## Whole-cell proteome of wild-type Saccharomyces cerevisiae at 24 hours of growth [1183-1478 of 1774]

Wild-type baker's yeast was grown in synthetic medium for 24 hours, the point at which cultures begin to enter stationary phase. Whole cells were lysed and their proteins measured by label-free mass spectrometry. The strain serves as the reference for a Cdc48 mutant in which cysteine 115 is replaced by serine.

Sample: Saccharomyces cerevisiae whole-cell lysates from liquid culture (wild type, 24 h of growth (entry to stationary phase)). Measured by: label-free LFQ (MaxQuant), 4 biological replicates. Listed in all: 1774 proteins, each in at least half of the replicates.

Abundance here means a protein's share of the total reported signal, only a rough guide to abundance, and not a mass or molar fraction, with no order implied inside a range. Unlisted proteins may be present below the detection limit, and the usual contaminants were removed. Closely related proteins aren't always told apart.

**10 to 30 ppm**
Symbol	Protein id	Protein name
ABP140	Q08641	tRNA(Thr) (cytosine(32)-N(3))-methyltransferase
ABZ1	P37254	Aminodeoxychorismate synthase
ADP1	P25371	Probable ATP-dependent permease
AGX1	P43567	Alanine--glyoxylate aminotransferase 1
AKL1	P38080	Serine/threonine-protein kinase AKL1
AKR1	P39010	Palmitoyltransferase AKR1
APE4	P38821	Aspartyl aminopeptidase 4
APL4	Q12028	AP-1 complex subunit gamma-1
ARC15	P40518	Actin-related protein 2/3 complex subunit 5
ARC19	P33204	Actin-related protein 2/3 complex subunit 4
ARC35	P53731	Actin-related protein 2/3 complex subunit 2
ATP10	P18496	Mitochondrial ATPase complex subunit ATP10
ATP11	P32453	Protein ATP11, mitochondrial
AVL9	Q12500	Late secretory pathway protein AVL9
BAR1	P12630	Barrierpepsin
BCS1	P32839	Mitochondrial chaperone BCS1
BET4	Q00618	Geranylgeranyl transferase type-2 subunit alpha
BMH2	P34730	Protein BMH2
BOI2	P39969	BEM1-interacting protein 2
BRE5	P53741	UBP3-associated protein BRE5
BUD4	P47136	Bud site selection protein 4
CAB2	P40506	Phosphopantothenate--cysteine ligase CAB2
CAB4	P53332	Phosphopantetheine adenylyltransferase
CAR1	P00812	Arginase
CBP6	P07253	Cytochrome B pre-mRNA-processing protein 6
CCC1	P47818	Protein CCC1
CDC39	P25655	General negative regulator of transcription subunit 1
CDC42	P19073	Cell division control protein 42
CDC53	Q12018	Cell division control protein 53
CEG1	Q01159	mRNA-capping enzyme subunit alpha
CEM1	P39525	3-oxoacyl-[acyl-carrier-protein] synthase homolog
CIR2	Q08822	Probable electron transfer flavoprotein-ubiquinone oxidoreductase, mitochondrial
CMP2	P14747	Serine/threonine-protein phosphatase 2B catalytic subunit A2
COQ1	P18900	Hexaprenyl pyrophosphate synthase, mitochondrial
COQ5	P49017	2-methoxy-6-polyprenyl-1,4-benzoquinol methylase, mitochondrial
COY1	P34237	Protein CASP
CTF4	Q01454	DNA polymerase alpha-binding protein
CTO1	P25616	Cold tolerance protein 1
CTR9	P89105	RNA polymerase-associated protein CTR9
CYC7	P00045	Cytochrome c isoform 2
CYC8	P14922	General transcriptional corepressor CYC8
DBP6	P53734	ATP-dependent RNA helicase DBP6
DDR48	P18899	Stress protein DDR48
DFM1	Q12743	DER1-like family member protein 1
DID4	P36108	DOA4-independent degradation protein 4
DNF1	P32660	Phospholipid-transporting ATPase DNF1
DNM1	P54861	Dynamin-related protein DNM1
DOA4	P32571	Ubiquitin carboxyl-terminal hydrolase 4
DOP1	Q03921	Protein DOP1
DRE2	P36152	Fe-S cluster assembly protein DRE2
DUO1	P53168	DASH complex subunit DUO1
DUR1,2	P32528	Urea amidolyase
EBP2	P36049	rRNA-processing protein EBP2
ECM25	P32525	Protein ECM25
ECM29	P38737	Proteasome component ECM29
ECM31	P38122	3-methyl-2-oxobutanoate hydroxymethyltransferase
ECM4	P36156	Glutathione S-transferase omega-like 2
EFR3	Q03653	Protein EFR3
EMP24	P32803	Endosomal protein P24B
END3	P39013	Actin cytoskeleton-regulatory complex protein END3
ENT3	P47160	Epsin-3
ERG27	Q12452	3-keto-steroid reductase ERG27
ERV29	P53337	ER-derived vesicles protein ERV29
EXO70	P19658	Exocyst complex component EXO70
FIS1	P40515	Mitochondrial fission 1 protein
FMP45	Q07651	SUR7 family protein FMP45
FMP46	P36141	Putative redox protein FMP46, mitochondrial
FRA1	Q07825	Putative Xaa-Pro aminopeptidase FRA1
FUN30	P31380	ATP-dependent helicase FUN30
FZO1	P38297	Mitofusin FZO1
GAL11	P19659	Mediator of RNA polymerase II transcription subunit 15
GAT1	P43574	Transcriptional regulatory protein GAT1
GCD2	P12754	Translation initiation factor eIF2B subunit delta
GDH2	P33327	NAD-specific glutamate dehydrogenase
GET2	P40056	Golgi to ER traffic protein 2
GET4	Q12125	Golgi to ER traffic protein 4
GIN4	Q12263	Serine/threonine-protein kinase GIN4
GIP3	Q03016	GLC7-interacting protein 3
GLE2	P40066	mRNA export factor GLE2
GLO2	Q05584	Hydroxyacylglutathione hydrolase, cytoplasmic isozyme
GLO4	Q12320	Hydroxyacylglutathione hydrolase, mitochondrial
GOS1	P38736	Golgi SNAP receptor complex member 1
GPA2	P10823	Guanine nucleotide-binding protein alpha-2 subunit
GPD2	P41911	Glycerol-3-phosphate dehydrogenase [NAD(+)] 2, mitochondrial
GRE1	Q08969	Protein GRE1
GRH1	Q04410	GRASP65 homolog protein 1
GSC2	P40989	1,3-beta-glucan synthase component GSC2
GUT1	P32190	Glycerol kinase
HBS1	P32769	Elongation factor 1 alpha-like protein
HRB1	P38922	Serine/arginine (SR)-type shuttling mRNA binding protein HRB1
HRD3	Q05787	ERAD-associated E3 ubiquitin-protein ligase component HRD3
HSE1	P38753	Class E vacuolar protein-sorting machinery protein HSE1
HSU1	Q12198	Homocysteine/cysteine synthase
IDP2	P41939	Isocitrate dehydrogenase [NADP] cytoplasmic
IES6	P32617	Chromatin-remodeling complex subunit IES6
IKI3	Q06706	Elongator complex protein 1
IMP4	P53941	U3 small nucleolar ribonucleoprotein protein IMP4
IRC15	Q02733	Increased recombination centers protein 15
ITR1	P30605	Myo-inositol transporter 1
KCS1	Q12494	Inositol hexakisphosphate kinase 1
KEL2	P50090	Kelch repeat-containing protein 2
KIC1	P38692	Serine/threonine-protein kinase KIC1
KIN1	P13185	Serine/threonine protein kinase KIN1
KRE33	P53914	RNA cytidine acetyltransferase
LCB2	P40970	Serine palmitoyltransferase 2
LYS20	P48570	Homocitrate synthase, cytosolic isozyme
MAS2	P11914	Mitochondrial-processing peptidase subunit alpha
MBR1	P23493	Mitochondrial biogenesis regulation protein 1
MCM6	P53091	DNA replication licensing factor MCM6
MDL2	P33311	ATP-dependent permease MDL2, mitochondrial
MDM20	Q12387	N-terminal acetyltransferase B complex subunit MDM20
MEF1	P25039	Elongation factor G, mitochondrial
MET12	P46151	Methylenetetrahydrofolate reductase 1
MET2	P08465	Homoserine O-acetyltransferase
MGE1	P38523	GrpE protein homolog, mitochondrial
MGM101	P32787	Mitochondrial genome maintenance protein MGM101
MHO1	P47085	MEMO1 family protein MHO1
MHP1	P43638	MAP-homologous protein 1
MIC26	P50087	MICOS subunit MIC26
MLC1	P53141	Myosin light chain 1
MNS1	P32906	Endoplasmic reticulum mannosyl-oligosaccharide 1,2-alpha-mannosidase
MRE11	P32829	Double-strand break repair protein MRE11
MRN1	Q08925	RNA-binding protein MRN1
MRP20	P32387	Large ribosomal subunit protein uL23m
MRP51	Q02950	Small ribosomal subunit protein bS1m
MRPL15	P36523	Large ribosomal subunit protein mL57
MRPL24	P36525	Large ribosomal subunit protein bL28m
MRPL50	P53724	Large ribosomal subunit protein bL9m
MRPL6	P32904	Large ribosomal subunit protein uL6m
MRPS18	P42847	Small ribosomal subunit protein uS11m
MRPS35	P53292	Small ribosomal subunit protein mS45
MRX9	Q07349	MIOREX complex component 9
MSH6	Q03834	DNA mismatch repair protein MSH6
MSS116	P15424	ATP-dependent RNA helicase MSS116, mitochondrial
MYO3	P36006	Myosin-3
NAB3	P38996	Nuclear polyadenylated RNA-binding protein 3
NAM9	P27929	Small ribosomal subunit protein uS4m
NIC96	P34077	Nucleoporin NIC96
NMD3	P38861	60S ribosomal export protein NMD3
NOT3	P06102	General negative regulator of transcription subunit 3
NPL4	P33755	Nuclear protein localization protein 4
NSA1	P53136	Ribosome biogenesis protein NSA1
NUM1	Q00402	Nuclear migration protein NUM1
NUP82	P40368	Nucleoporin NUP82
NVJ1	P38881	Nucleus-vacuole junction protein 1
OAC1	P32332	Mitochondrial oxaloacetate transport protein
OCA1	P50946	Putative tyrosine-protein phosphatase OCA1
OPI1	P21957	Transcriptional repressor OPI1
ORC4	P54791	Origin recognition complex subunit 4
OSH2	Q12451	Oxysterol-binding protein homolog 2
OSH6	Q02201	Oxysterol-binding protein homolog 6
OSH7	P38755	Oxysterol-binding protein homolog 7
OXA1	P39952	Mitochondrial inner membrane protein OXA1
PAF1	P38351	RNA polymerase II-associated protein 1
PAL1	Q05518	Protein PAL1
PAN2	P53010	PAN2-PAN3 deadenylation complex catalytic subunit PAN2
PAP1	P29468	Poly(A) polymerase
PBP1	P53297	PAB1-binding protein 1
PCF11	P39081	Protein PCF11
PET123	P17558	Small ribosomal subunit protein mS26
PHO8	P11491	Repressible alkaline phosphatase
PHR1	P05066	Deoxyribodipyrimidine photo-lyase, mitochondrial
PMA2	P19657	Plasma membrane ATPase 2
PMT2	P31382	Dolichyl-phosphate-mannose--protein mannosyltransferase 2
POT1	P27796	3-ketoacyl-CoA thiolase, peroxisomal
PPM1	Q04081	Leucine carboxyl methyltransferase 1
PRO1	P32264	Glutamate 5-kinase
PSP1	P50896	Protein PSP1
PSR1	Q07800	Phosphatase PSR1
PTC4	P38089	Protein phosphatase 2C homolog 4
PTC6	P25646	[Pyruvate dehydrogenase [acetyl-transferring]]-phosphatase 2, mitochondrial
PTK2	P47116	Serine/threonine-protein kinase PTK2/STK2
PTP1	P25044	Tyrosine-protein phosphatase 1
PUF3	Q07807	mRNA-binding protein PUF3
PUF6	Q04373	Pumilio homology domain family member 6
PUS4	P48567	tRNA pseudouridine synthase 4
PXP2	P47148	Peroxisomal protein 2
PYK2	P52489	Pyruvate kinase 2
QCR10	P37299	Cytochrome b-c1 complex subunit 10, mitochondrial
QNS1	P38795	Glutamine-dependent NAD(+) synthetase
RAT1	Q02792	5'-3' exoribonuclease 2
RBG2	P53295	Ribosome-interacting GTPase 2
RET1	P22276	DNA-directed RNA polymerase III subunit RPC2
RFA1	P22336	Replication factor A protein 1
RHO5	P53879	GTP-binding protein RHO5
RIB5	P38145	Riboflavin synthase
RKI1	Q12189	Ribose-5-phosphate isomerase
RLP7	P40693	Ribosome biogenesis protein RLP7
RMD9	P53140	RNA-binding protein RMD9, mitochondrial
RNQ1	P25367	[PIN+] prion protein RNQ1
RPA49	Q01080	DNA-directed RNA polymerase I subunit RPA49
RPC82	P32349	DNA-directed RNA polymerase III subunit RPC3
RPD3	P32561	Histone deacetylase RPD3
RPL37B	P51402	Large ribosomal subunit protein eL37B
RPN11	P43588	Ubiquitin carboxyl-terminal hydrolase RPN11
RPS21B/RPS21A	Q3E754	Small ribosomal subunit protein eS21B
RPS29A	P41057	Small ribosomal subunit protein uS14A
RPS29B	P41058	Small ribosomal subunit protein uS14B
RPT3	P33298	26S proteasome regulatory subunit 6B homolog
RQC2	Q12532	Ribosome quality control complex subunit 2
RRP4	P38792	Exosome complex component RRP4
RRT14	P40470	Regulator of rDNA transcription protein 14
RSC58	Q07979	Chromatin structure-remodeling complex protein RSC58
RSC6	P25632	Chromatin structure-remodeling complex protein RSC6
RSC8	P43609	Chromatin structure-remodeling complex protein RSC8
RSC9	Q03124	Chromatin structure-remodeling complex subunit RSC9
RSF2	P46974	Respiration factor 2
RTC5	Q12108	Restriction of telomere capping protein 5
RTT103	Q05543	Regulator of Ty1 transposition protein 103
RXT2	P38255	Transcriptional regulatory protein RXT2
SCS3	P53012	Acyl-coenzyme A diphosphatase SCS3
SDA1	P53313	Protein SDA1
SEC5	P89102	Exocyst complex component SEC5
SEC72	P39742	Translocation protein SEC72
SEH1	P53011	Nucleoporin SEH1
SFH5	P47008	Phosphatidylinositol transfer protein SFH5
SGT1	Q08446	Protein SGT1
SHB17	P36136	Sedoheptulose 1,7-bisphosphatase
SIT4	P20604	Serine/threonine-protein phosphatase PP1-1
SKI2	P35207	Antiviral helicase SKI2
SKI3	P17883	Superkiller protein 3
SLY1	P22213	Protein SLY1
SMF3	Q12078	Iron transporter SMF3
SMM1	P53720	tRNA-dihydrouridine(20) synthase [NAD(P)+]
SNF4	P12904	5'-AMP-activated protein kinase subunit gamma
SNX41	Q04053	Sorting nexin-41
SNZ2/SNZ3	P53824	Probable pyridoxal 5'-phosphate synthase subunit SNZ2
SPA2	P23201	Protein SPA2
SPT20	P50875	SAGA complex subunit SPT20
SPT6	P23615	Transcription elongation factor SPT6
SPT8	P38915	SAGA complex subunit SPT8
SRO7	Q12038	Lethal(2) giant larvae protein homolog SRO7
SSA3	P09435	Heat shock protein SSA3
SSF1/SSF2	P38789	Ribosome biogenesis protein SSF1
STB3	Q12427	Protein STB3
STE24	P47154	CAAX prenyl protease 1
STR3	P53101	Cystathionine beta-lyase
STT3	P39007	Dolichyl-diphosphooligosaccharide--protein glycosyltransferase subunit STT3
SUB1	P54000	RNA polymerase II transcriptional coactivator SUB1
SUM1	P46676	Suppressor of mar1-1 protein
SWC4	P53201	SWR1-complex protein 4
SWH1	P35845	Oxysterol-binding protein homolog 1
SWP82	P43554	SWI/SNF global transcription activator complex subunit SWP82
SYO1	Q07395	Synchronized import protein 1
TAF11	Q04226	Transcription initiation factor TFIID subunit 11
TAF6	P53040	SAGA complex/transcription factor TFIID complex subunit TAF6
TDA9	Q04545	Probable transcription factor TDA9
TFC7	Q12415	Transcription factor tau 55 kDa subunit
TGL3	P40308	Triacylglycerol lipase 3
TIM23	P32897	Mitochondrial import inner membrane translocase subunit TIM23
TIM44	Q01852	Mitochondrial import inner membrane translocase subunit TIM44
TMA22	P47089	Translation machinery-associated protein 22
TMA7	Q3E764	Translation machinery-associated protein 7
TOM1	Q03280	E3 ubiquitin-protein ligase TOM1
TOM71	P38825	Protein TOM71
TRL1	P09880	tRNA ligase
TRS31	Q03337	Trafficking protein particle complex subunit 31
TSR1	Q07381	Ribosome biogenesis protein TSR1
UBP5	P39944	Ubiquitin carboxyl-terminal hydrolase 5
UBR1	P19812	E3 ubiquitin-protein ligase UBR1
UGO1	Q03327	Mitochondrial fusion and transport protein UGO1
UTP21	Q06078	U3 small nucleolar RNA-associated protein 21
UTP22	P53254	U3 small nucleolar RNA-associated protein 22
VHS2	P40463	Protein VHS2
VHS3	Q08438	Phosphopantothenoylcysteine decarboxylase subunit VHS3
VID22	Q05934	Vacuolar import and degradation protein 22
VID27	P40157	Vacuolar import and degradation protein 27
VPS27	P40343	Vacuolar protein sorting-associated protein 27
VPS4	P52917	Vacuolar protein sorting-associated protein 4
VPS60	Q03390	Vacuolar protein-sorting-associated protein 60
WBP1	P33767	Dolichyl-diphosphooligosaccharide--protein glycosyltransferase subunit WBP1
WWM1	P43582	WW domain-containing protein WWM1
XPT1	P47165	Xanthine phosphoribosyltransferase 1
YBL036C	P38197	Pyridoxal phosphate homeostasis protein
YBP1	P38315	YAP1-binding protein 1
YBT1	P32386	ATP-dependent bile acid permease
YCK2	P23292	Casein kinase I homolog 2
YDL144C	Q07589	Uncharacterized protein YDL144C
YDR391C	Q04170	Uncharacterized protein YDR391C
YGL082W	P53155	Uncharacterized protein YGL082W
YGR201C	P42936	Putative elongation factor 1 gamma homolog
YHI9	P38765	Uncharacterized isomerase YHI9
YJR149W	P47177	Putative nitronate monooxygenase
YJR154W	P47181	Uncharacterized protein YJR154W
YKL091C	P33324	CRAL-TRIO domain-containing protein YKL091C
YLF2	P38746	Obg-like ATPase homolog
YMR124W	P39523	Uncharacterized protein YMR124W
YMR310C	Q04867	Putative methyltransferase YMR310C
YNL320W	P42840	Uncharacterized membrane protein YNL320W
YOR131C	Q12486	Uncharacterized hydrolase YOR131C
YPD1	Q07688	Phosphorelay intermediate protein YPD1
YPK1	P12688	Serine/threonine-protein kinase YPK1
YPL247C	Q12523	WD repeat-containing protein YPL247C
YPR063C	Q12160	Uncharacterized protein YPR063C
YSC84	P32793	Protein YSC84
YTM1	Q12024	Ribosome biogenesis protein YTM1